Short-chain fatty acids in serum of lean male mice given plain drinking water

Blood serum was collected by cardiac puncture from lean male mice that drank plain water for two weeks. These animals are the untreated comparison for mice given antibiotics to deplete gut bacteria. Mice in this group were exposed to either air or ozone 24 hours before sampling. Short-chain fatty acids are made mainly by gut bacteria fermenting dietary fibre, and acetate is also produced by the host's own metabolism.

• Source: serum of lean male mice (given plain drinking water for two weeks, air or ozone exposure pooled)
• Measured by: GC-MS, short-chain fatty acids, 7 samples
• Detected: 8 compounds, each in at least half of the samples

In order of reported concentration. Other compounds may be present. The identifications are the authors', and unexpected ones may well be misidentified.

• Acetic acid
• Propionic acid
• Butyric acid
• Hexanoic acid
• Valeric acid
• Isovaleric acid
• Octanoic acid
• Heptanoic acid

Acetic acid is by far the most abundant of the measured acids, with propionic and butyric acid well behind it. This is the usual pattern in peripheral blood: the colon lining uses much of the butyrate and the liver takes up much of the propionate, while acetate passes through to the general circulation. Branched and longer-chain acids such as isovaleric, heptanoic and octanoic acid are present only at trace levels.